== sdhdb, Succinate dehydrogenase [ubiquinone] cytochrome b small subunit B, mitochondrial, Danio rerio ==

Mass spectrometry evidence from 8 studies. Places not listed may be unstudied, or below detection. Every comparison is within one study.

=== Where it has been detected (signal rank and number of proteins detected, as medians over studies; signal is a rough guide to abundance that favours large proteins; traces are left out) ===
• retina [no. 430 of 1300 (1 study)]
• brain [no. 460 of 800 (1 study)]
• heart atrium [no. 570 of 830 (1 study)]
• ventricle [no. 1700 of 5000 (1 study)]
• atrium [no. 2200 of 5300 (1 study)]
• embryo [no. 3000 of 7700 (1 study)]
• larval trunk [no. 2800 of 5700 (1 study)]
• PAC2 cells [no. 3400 of 6400 (1 study)]
• larva [no. 3600 of 6000 (1 study)]

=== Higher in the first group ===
• zebrafish PAC2 embryonic cell line cultured cells; day 14 (stationary phase) vs day 8 (exponential phase): 1.7× (n=4)